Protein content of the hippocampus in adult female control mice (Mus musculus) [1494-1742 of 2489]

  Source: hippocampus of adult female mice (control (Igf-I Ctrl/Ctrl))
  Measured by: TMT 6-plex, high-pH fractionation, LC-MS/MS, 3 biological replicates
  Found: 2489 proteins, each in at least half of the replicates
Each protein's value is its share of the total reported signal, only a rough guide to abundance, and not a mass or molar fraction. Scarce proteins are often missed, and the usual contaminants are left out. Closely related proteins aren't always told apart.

Ras-related protein M-Ras (Mras) [O08989]: 50 ppm; Eukaryotic translation initiation factor 3 subunit C (Eif3c) [Q8R1B4]: 50 ppm; Tyrosine-protein kinase Fyn (Fyn) [P39688]: 50 ppm; 3-hydroxyisobutyryl-CoA hydrolase, mitochondrial (Hibch) [Q8QZS1]: 50 ppm; Methylmalonyl-CoA mutase, mitochondrial (Mmut) [P16332]: 50 ppm; Carboxymethylenebutenolidase homolog (Cmbl) [Q8R1G2]: 50 ppm; WD repeat-containing protein 44 (Wdr44) [Q6NVE8]: 50 ppm; Dip2c protein (Dip2c) [B2RQ71]: 50 ppm; Small nuclear ribonucleoprotein E (Snrpe) [P62305]: 49 ppm; SUMO-activating enzyme subunit 2 (Uba2) [Q9Z1F9]: 49 ppm; V-type proton ATPase 16 kDa proteolipid subunit c (Atp6v0c) [P63082]: 49 ppm; Protein phosphatase 1 regulatory subunit 12A (Ppp1r12a) [Q9DBR7]: 49 ppm; Serpin B6 (Serpinb6) [Q60854]: 49 ppm; Long-chain-fatty-acid--CoA ligase 1 (Acsl1) [P41216]: 49 ppm; Biliverdin reductase A (Blvra) [Q9CY64]: 49 ppm; Four and a half LIM domains protein 1 (Fhl1) [P97447]: 49 ppm; S-adenosylmethionine synthase isoform type-2 (Mat2a) [Q3THS6]: 49 ppm; Disintegrin and metalloproteinase domain-containing protein 11 (Adam11) [Q9R1V4]: 49 ppm; GRIP1-associated protein 1 (Gripap1) [Q8VD04]: 49 ppm; 26S proteasome regulatory subunit 6A (Psmc3) [O88685]: 49 ppm; [Pyruvate dehydrogenase (acetyl-transferring)] kinase isozyme 1, mitochondrial (Pdk1) [Q8BFP9]: 49 ppm; Signal transducing adapter molecule 1 (Stam) [P70297]: 48 ppm; Ras-related protein Rab-5A (Rab5a) [Q9CQD1]: 48 ppm; ADP-ribosylation factor-like protein 3 (Arl3) [Q9WUL7]: 48 ppm; Cysteine desulfurase (Nfs1) [Q9Z1J3]: 48 ppm; Arylsulfatase B (Arsb) [P50429]: 48 ppm; Dynactin subunit 6 (Dctn6) [Q9WUB4]: 48 ppm; Striatin-4 (Strn4) [P58404]: 48 ppm.
Cell cycle and apoptosis regulator protein 2 (Ccar2) [Q8VDP4]: 48 ppm; TFG protein (Tfg) [Q9Z1A1]: 48 ppm; Medium-chain acyl-CoA ligase ACSF2, mitochondrial (Acsf2) [Q8VCW8]: 48 ppm; Cytochrome c oxidase subunit 6A1, mitochondrial (Cox6a1) [P43024]: 47 ppm; MICOS complex subunit Mic26 (Apoo) [Q9DCZ4]: 47 ppm; Probable ATP-dependent RNA helicase DDX6 (Ddx6) [P54823]: 47 ppm; Nidogen-1 (Nid1) [P10493]: 47 ppm; Calcium-regulated heat stable protein 1 (Carhsp1) [Q9CR86]: 47 ppm; Beta-arrestin-1 (Arrb1) [Q8BWG8]: 47 ppm; Alpha-centractin (Actr1a) [P61164]: 47 ppm; Peregrin (Brpf1) [B2RRD7]: 47 ppm; NAD kinase 2, mitochondrial (Nadk2) [Q8C5H8]: 47 ppm; Protein lin-7 homolog A (Lin7a) [Q8JZS0]: 47 ppm; Receptor-type tyrosine-protein phosphatase N2 (Ptprn2) [P80560]: 47 ppm; Cytochrome b5 type B (Cyb5b) [Q9CQX2]: 47 ppm; Ryanodine receptor 2 (Ryr2) [E9Q401]: 47 ppm; 2-aminoethanethiol dioxygenase (Ado) [Q6PDY2]: 47 ppm; Lysine--tRNA ligase (Kars1) [Q99MN1]: 47 ppm; Receptor-type tyrosine-protein phosphatase alpha (Ptpra) [P18052]: 46 ppm; Phosphatidylinositol 5-phosphate 4-kinase type-2 alpha (Pip4k2a) [O70172]: 46 ppm; Phospholipase A-2-activating protein (Plaa) [P27612]: 46 ppm; Protein HID1 (Hid1) [Q8R1F6]: 46 ppm; COP9 signalosome complex subunit 1 (Gps1) [Q99LD4]: 46 ppm; IST1 homolog (Ist1) [Q9CX00]: 46 ppm; Fibronectin type III and SPRY domain-containing protein 1 (Fsd1) [Q7TPM6]: 46 ppm; Small ribosomal subunit protein uS8 (Rps15a) [P62245]: 46 ppm; Cell cycle control protein 50A (Tmem30a) [Q8VEK0]: 46 ppm; Mitochondrial adenyl nucleotide antiporter SLC25A23 (Slc25a23) [Q6GQS1]: 46 ppm.
Lipoamide acyltransferase component of branched-chain alpha-keto acid dehydrogenase complex, mitochondrial (Dbt) [P53395]: 46 ppm; Pyridoxine-5'-phosphate oxidase (Pnpo) [Q91XF0]: 46 ppm; Nicotinamide phosphoribosyltransferase (Nampt) [Q99KQ4]: 46 ppm; ATP synthase F(0) complex subunit 8 (Mtatp8) [P03930]: 46 ppm; Sodium-dependent proline transporter (Slc6a7) [Q6PGE7]: 46 ppm; Mitochondrial-processing peptidase subunit alpha (Pmpca) [Q9DC61]: 46 ppm; Transthyretin (Ttr) [P07309]: 45 ppm; Glutaryl-CoA dehydrogenase, mitochondrial (Gcdh) [Q60759]: 45 ppm; Medium-chain specific acyl-CoA dehydrogenase, mitochondrial (Acadm) [P45952]: 45 ppm; Phosphoribosyl pyrophosphate synthase-associated protein 1 (Prpsap1) [Q9D0M1]: 45 ppm; Clusterin (Clu) [Q06890]: 45 ppm; Dynactin subunit 4 (Dctn4) [Q8CBY8]: 45 ppm; Histone H2B type 3-B (H2bc26/H2bu2/H2bc21) [Q8CGP0]: 45 ppm; WD repeat and FYVE domain-containing protein 3 (Wdfy3) [Q6VNB8]: 45 ppm; Tubulin alpha-8 chain (Tuba8) [Q9JJZ2]: 45 ppm; Activated RNA polymerase II transcriptional coactivator p15 (Sub1) [P11031]: 45 ppm; Phosphatidate cytidylyltransferase 2 (Cds2) [Q99L43]: 45 ppm; Alpha-1-antitrypsin 1-4 (Serpina1d) [Q00897]: 45 ppm; Coatomer subunit beta (Copb1) [Q9JIF7]: 45 ppm; Threonine--tRNA ligase 2, cytoplasmic (Tars3) [Q8BLY2]: 45 ppm; Ras-related GTP-binding protein B (Rragb/Rraga) [Q6NTA4]: 45 ppm; Importin-4 (Ipo4) [Q8VI75]: 44 ppm; Rho GTPase-activating protein 39 (Arhgap39) [P59281]: 44 ppm; Protein S100-B (S100b) [P50114]: 44 ppm; Cation-dependent mannose-6-phosphate receptor (M6pr) [P24668]: 44 ppm; Alpha-1-syntrophin (Snta1) [Q61234]: 44 ppm; Proto-oncogene tyrosine-protein kinase Src (Src) [P05480]: 44 ppm; PITH domain-containing protein 1 (Pithd1) [Q8BWR2]: 44 ppm.
Sulfotransferase 4A1 (Sult4a1) [P63046]: 44 ppm; Mitochondrial import inner membrane translocase subunit Tim8 B (Timm8b) [P62077]: 44 ppm; Hepatoma-derived growth factor (Hdgf) [P51859]: 44 ppm; DNA repair nuclease/redox regulator APEX1 (Apex1) [P28352]: 44 ppm; RAC-alpha serine/threonine-protein kinase (Akt1) [P31750]: 44 ppm; Fatty-acid amide hydrolase 1 (Faah) [O08914]: 44 ppm; Neuronal calcium sensor 1 (Ncs1) [Q8BNY6]: 44 ppm; Exocyst complex component 7 (Exoc7) [O35250]: 44 ppm, seen in 2 of 3; Enoyl-CoA delta isomerase 1, mitochondrial (Eci1) [P42125]: 44 ppm; Abl interactor 2 (Abi2) [P62484]: 44 ppm; Phospholipid phosphatase-related protein type 2 (Plppr2) [A0A087WQF0]: 44 ppm; U2 small nuclear ribonucleoprotein B'' (Snrpb2/Snrpa) [Q9CQI7]: 44 ppm; Methionine adenosyltransferase 2 subunit beta (Mat2b) [Q99LB6]: 44 ppm; Proteasome adapter and scaffold protein ECM29 (Ecpas) [Q6PDI5]: 43 ppm; Synaptoporin (Synpr) [Q8BGN8]: 43 ppm; Spermidine synthase (Srm) [Q64674]: 43 ppm; Trafficking protein particle complex subunit 3 (Trappc3) [O55013]: 43 ppm; N-acylneuraminate cytidylyltransferase (Cmas) [Q99KK2]: 43 ppm; Poly(U)-binding-splicing factor PUF60 (Puf60) [Q3UEB3]: 43 ppm; Tight junction protein 1 (Tjp1) [P39447]: 43 ppm; Peroxisomal multifunctional enzyme type 2 (Hsd17b4) [P51660]: 43 ppm; RAB11-binding protein RELCH (Relch) [Q148V7]: 43 ppm; Pre-mRNA-processing factor 19 (Prpf19) [Q99KP6]: 43 ppm; Diphosphoinositol polyphosphate phosphohydrolase 3-beta (Nudt11/Nudt10) [P0C028]: 43 ppm; Protein phosphatase 1A (Ppm1a) [P49443]: 43 ppm; Small ribosomal subunit protein eS26 (Rps26) [P62855]: 43 ppm; Stalled ribosome sensor GCN1 (Gcn1) [E9PVA8]: 43 ppm; Mitochondrial chaperone BCS1 (Bcs1l) [Q9CZP5]: 43 ppm.
Proton-coupled zinc antiporter SLC30A1 (Slc30a1) [Q60738]: 42 ppm; Syntaxin-12 (Stx12) [Q9ER00]: 42 ppm; DnaJ homolog subfamily B member 1 (Dnajb1) [Q9QYJ3]: 42 ppm; Synaptotagmin-7 (Syt7) [Q9R0N7]: 42 ppm; Inositol-3-phosphate synthase 1 (Isyna1) [Q9JHU9]: 42 ppm; von Willebrand factor A domain-containing protein 8 (Vwa8) [Q8CC88]: 42 ppm; Large ribosomal subunit protein uL14 (Rpl23) [P62830]: 42 ppm; Sorting nexin-2 (Snx2) [Q9CWK8]: 42 ppm; ADP-ribosylation factor-like protein 2 (Arl2) [Q9D0J4]: 42 ppm; Small nuclear ribonucleoprotein Sm D3 (Snrpd3) [P62320]: 42 ppm; Ubiquitin-like modifier-activating enzyme 5 (Uba5) [Q8VE47]: 42 ppm; Vesicle-associated membrane protein 1 (Vamp1) [Q62442]: 42 ppm; Roundabout homolog 2 (Robo2) [Q7TPD3]: 42 ppm; Polypyrimidine tract-binding protein 1 (Ptbp1/Ptbp3) [P17225]: 42 ppm; Flavin reductase (NADPH) (Blvrb) [Q923D2]: 42 ppm, seen in 2 of 3; NHP2-like protein 1 (Snu13) [Q9D0T1]: 42 ppm; Eukaryotic initiation factor 4A-III (Eif4a3) [Q91VC3]: 42 ppm; WD repeat and FYVE domain-containing protein 1 (Wdfy1) [E9Q4P1]: 41 ppm; Solute carrier family 12 member 2 (Slc12a2) [P55012]: 41 ppm; Apoptotic chromatin condensation inducer in the nucleus (Acin1) [Q9JIX8]: 41 ppm; Acetyl-coenzyme A synthetase, cytoplasmic (Acss2) [Q9QXG4]: 41 ppm; Lupus La protein homolog (Ssb) [P32067]: 41 ppm; Splicing factor 3B subunit 3 (Sf3b3) [Q921M3]: 41 ppm; Eukaryotic translation initiation factor 4 gamma 1 (Eif4g1) [Q6NZJ6]: 41 ppm; PRA1 family protein 2 (Praf2) [Q9JIG8]: 41 ppm; Asparagine synthetase [glutamine-hydrolyzing] (Asns) [Q61024]: 41 ppm; A-kinase anchor protein 12 (Akap12) [Q9WTQ5]: 40 ppm; Dual specificity mitogen-activated protein kinase kinase 6 (Map2k6) [P70236]: 40 ppm.
Hyccin 2 (Hycc2) [Q8C729]: 40 ppm; Mitochondrial outer membrane protein SLC25A46 (Slc25a46) [Q9CQS4]: 40 ppm; Transferrin receptor protein 1 (Tfrc) [Q62351]: 40 ppm; Adenylosuccinate lyase (Adsl) [P54822]: 40 ppm; Oxysterol-binding protein 1 (Osbp) [Q3B7Z2]: 40 ppm; Large ribosomal subunit protein eL30 (Rpl30) [P62889]: 40 ppm; Phosphatidylinositol 5-phosphate 4-kinase type-2 gamma (Pip4k2c) [Q91XU3]: 40 ppm; 116 kDa U5 small nuclear ribonucleoprotein component (Eftud2) [O08810]: 40 ppm; ATP-binding cassette sub-family E member 1 (Abce1) [P61222]: 40 ppm; Splicing factor U2AF 65 kDa subunit (U2af2) [P26369]: 40 ppm; Glucosamine-6-phosphate deaminase 1 (Gnpda1) [O88958]: 39 ppm; Protein stum homolog (Stum) [Q0VBF8]: 39 ppm; Junction plakoglobin (Jup) [Q02257]: 39 ppm; Rab GTPase-binding effector protein 1 (Rabep1) [O35551]: 39 ppm; UDP-N-acetylhexosamine pyrophosphorylase-like protein 1 (Uap1l1) [Q3TW96]: 39 ppm; OCIA domain-containing protein 1 (Ociad1) [Q9CRD0]: 39 ppm; Glutamate receptor ionotropic, NMDA 2A (Grin2a) [P35436]: 39 ppm; Brefeldin A-inhibited guanine nucleotide-exchange protein 1 (Arfgef1) [G3X9K3]: 39 ppm; Serine/arginine-rich splicing factor 10 (Srsf10) [Q9R0U0]: 39 ppm; COP9 signalosome complex subunit 7a (Cops7a) [Q9CZ04]: 39 ppm; Adenine phosphoribosyltransferase (Aprt) [P08030]: 39 ppm; Putative RNA-binding protein Luc7-like 2 (Luc7l2) [Q7TNC4]: 39 ppm; Guanine nucleotide-binding protein subunit alpha-13 (Gna13) [P27601]: 39 ppm; Rho GTPase-activating protein 26 (Arhgap26) [Q6ZQ82]: 39 ppm; NIF3-like protein 1 (Nif3l1) [Q9EQ80]: 38 ppm; Rho GTPase-activating protein 21 (Arhgap21) [Q6DFV3]: 38 ppm; SRSF protein kinase 2 (Srpk2) [O54781]: 38 ppm; E3 ubiquitin-protein ligase UBR4 (Ubr4) [A2AN08]: 38 ppm.
DCC-interacting protein 13-alpha (Appl1) [Q8K3H0]: 38 ppm; Thioredoxin-related transmembrane protein 2 (Tmx2) [Q9D710]: 38 ppm; Growth arrest-specific protein 7 (Gas7) [Q60780]: 38 ppm; AP-1 complex subunit mu-1 (Ap1m1) [P35585]: 38 ppm; CCHC-type zinc finger nucleic acid binding protein (Cnbp) [P53996]: 38 ppm; Large ribosomal subunit protein eL37 (Rpl37) [Q9D823]: 38 ppm; Sodium channel regulatory subunit beta-2 (Scn2b) [Q56A07]: 38 ppm; Eukaryotic translation initiation factor 3 subunit B (Eif3b) [Q8JZQ9]: 38 ppm; (3R)-3-hydroxyacyl-CoA dehydrogenase (Hsd17b8) [P50171]: 38 ppm; cAMP-regulated phosphoprotein 19 (Arpp19) [P56212]: 38 ppm; Eukaryotic translation initiation factor 3 subunit F (Eif3f) [Q9DCH4]: 37 ppm; Ubiquitin carboxyl-terminal hydrolase 15 (Usp15) [Q8R5H1]: 37 ppm; Synaptotagmin-3 (Syt3) [O35681]: 37 ppm; Reticulocalbin-2 (Rcn2) [Q8BP92]: 37 ppm; Endophilin-A2 (Sh3gl1) [Q62419]: 37 ppm; Jouberin (Ahi1) [Q8K3E5]: 37 ppm; Large ribosomal subunit protein eL18 (Rpl18) [P35980]: 37 ppm; Calcium/calmodulin-dependent protein kinase type IV (Camk4) [P08414]: 37 ppm; Centromere protein V (Cenpv) [Q9CXS4]: 37 ppm; Adhesion G protein-coupled receptor L1 (Adgrl1) [Q80TR1]: 37 ppm; cAMP-dependent protein kinase type I-beta regulatory subunit (Prkar1b) [P12849]: 37 ppm; Bcl-2-like protein 13 (Bcl2l13) [P59017]: 37 ppm; A-kinase anchor protein 7 isoform alpha (Akap7) [O55074]: 36 ppm; Ubiquitin-protein ligase E3A (Ube3a) [O08759]: 36 ppm; Mast/stem cell growth factor receptor Kit (Kit) [P05532]: 36 ppm; Zinc finger C2HC domain-containing protein 1A (Zc2hc1a) [Q8BJH1]: 36 ppm; Serine/threonine-protein kinase B-raf (Braf/Raf1) [P28028]: 36 ppm; Centriole, cilia and spindle-associated protein (Ccsap) [Q8QZT2]: 36 ppm.
Fumarylacetoacetase (Fah) [P35505]: 36 ppm; Glutathione S-transferase 3, mitochondrial (Mgst3) [Q9CPU4]: 36 ppm; Eukaryotic translation initiation factor 3 subunit I (Eif3i) [Q9QZD9]: 36 ppm; ER membrane protein complex subunit 2 (Emc2) [Q9CRD2]: 36 ppm; Trafficking kinesin-binding protein 1 (Trak1) [Q6PD31]: 36 ppm; Receptor-type tyrosine-protein phosphatase-like N (Ptprn) [Q60673]: 36 ppm; Leucine-rich repeat-containing protein 47 (Lrrc47) [Q505F5]: 36 ppm; Elongator complex protein 1 (Elp1) [Q7TT37]: 36 ppm; Epsin-2 (Epn2) [Q8CHU3]: 36 ppm; Adipocyte plasma membrane-associated protein (Apmap) [Q9D7N9]: 36 ppm; 26S proteasome non-ATPase regulatory subunit 14 (Psmd14) [O35593]: 36 ppm; 3-phosphoinositide-dependent protein kinase 1 (Pdpk1) [Q9Z2A0]: 36 ppm; Calmodulin-regulated spectrin-associated protein 2 (Camsap2) [Q8C1B1]: 36 ppm; Solute carrier organic anion transporter family member 3A1 (Slco3a1) [Q8R3L5]: 36 ppm; Guanine nucleotide-binding protein subunit alpha-11 (Gna11) [P21278]: 35 ppm; Purkinje cell protein 4-like protein 1 (Pcp4l1) [Q6W8Q3]: 35 ppm; Membrane-associated guanylate kinase, WW and PDZ domain-containing protein 1 (Magi1) [Q6RHR9]: 35 ppm; Aldehyde dehydrogenase X, mitochondrial (Aldh1b1) [Q9CZS1]: 35 ppm; BTB/POZ domain-containing protein KCTD16 (Kctd16) [Q5DTY9]: 35 ppm; E3 ubiquitin-protein ligase RNF14 (Rnf14) [Q9JI90]: 35 ppm; Bcl-2-associated transcription factor 1 (Bclaf1) [Q8K019]: 35 ppm; Aggrecan core protein (Acan) [Q61282]: 35 ppm; Glucosidase 2 subunit beta (Prkcsh) [O08795]: 35 ppm; Thymidylate kinase (Dtymk) [P97930]: 35 ppm; Moesin (Msn) [P26041]: 35 ppm; UBX domain-containing protein 6 (Ubxn6) [Q99PL6]: 35 ppm; Creatine kinase M-type (Ckm) [P07310]: 35 ppm; Protein-lysine N-trimethyltransferase SMYD5 (Smyd5) [Q3TYX3]: 35 ppm.
Delta-aminolevulinic acid dehydratase (Alad) [P10518]: 35 ppm; FERM, ARHGEF and pleckstrin domain-containing protein 1 (Farp1) [F8VPU2]: 35 ppm; Myotubularin-related protein 10 (Mtmr10) [Q7TPM9]: 35 ppm; Prostaglandin-H2 D-isomerase (Ptgds) [O09114]: 35 ppm; RNA helicase (Ddx19b) [Q8R3C7]: 35 ppm; Proline-rich transmembrane protein 1 (Prrt1) [O35449]: 34 ppm; Phosphatidylinositol 4-kinase type 2-alpha (Pi4k2a) [Q2TBE6]: 34 ppm; RNA-binding protein Nova-2 (Nova2/Nova1) [A0A1W2P872]: 34 ppm; Alpha-mannosidase 2C1 (Man2c1) [Q91W89]: 34 ppm; Sec1 family domain-containing protein 1 (Scfd1) [Q8BRF7]: 34 ppm; Receptor-type tyrosine-protein phosphatase delta (Ptprd) [Q64487]: 34 ppm; Cytoglobin (Cygb) [Q9CX80]: 34 ppm; Sorting nexin-5 (Snx5) [Q9D8U8]: 34 ppm; Leukocyte elastase inhibitor A (Serpinb1a) [Q9D154]: 34 ppm; CD81 antigen (Cd81) [P35762]: 34 ppm; Oxysterol-binding protein-related protein 2 (Osbpl2) [Q8BX94]: 34 ppm; Serine/threonine-protein kinase PAK 2 (Pak2) [Q8CIN4]: 34 ppm; Phospholipid transfer protein C2CD2L (C2cd2l) [Q80X80]: 34 ppm; Gamma-glutamylcyclotransferase (Ggct) [Q9D7X8]: 34 ppm; Cytoplasmic protein NCK2 (Nck2) [O55033]: 34 ppm; Eukaryotic peptide chain release factor GTP-binding subunit ERF3A (Gspt1) [Q8R050]: 34 ppm; MAP/microtubule affinity-regulating kinase 4 (Mark4) [Q8CIP4]: 34 ppm; BAG family molecular chaperone regulator 5 (Bag5) [Q8CI32]: 34 ppm; Mitochondrial pyruvate carrier 2 (Mpc2) [Q9D023]: 34 ppm; Teneurin-2 (Tenm2) [Q9WTS5]: 34 ppm.